Dihydrolipoamide acetyltransferase component of pyruvate dehydrogenase complex (MAB_1945c), Mycobacteroides abscessus [B1MNX6]

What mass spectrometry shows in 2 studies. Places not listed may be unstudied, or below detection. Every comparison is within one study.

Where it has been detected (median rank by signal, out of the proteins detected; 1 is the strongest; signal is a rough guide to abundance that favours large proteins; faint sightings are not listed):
• cultured cells: #110 of 2700 (1 study)

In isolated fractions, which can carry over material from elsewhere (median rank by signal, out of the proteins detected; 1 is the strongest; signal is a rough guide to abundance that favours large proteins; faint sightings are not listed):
• cultured cells, extracellular vesicles: #18 of 89 (1 study)
• 16HBE14o- cells, microvesicles (Homo sapiens with Mycobacteroides abscessus): #280 of 4500 (1 study)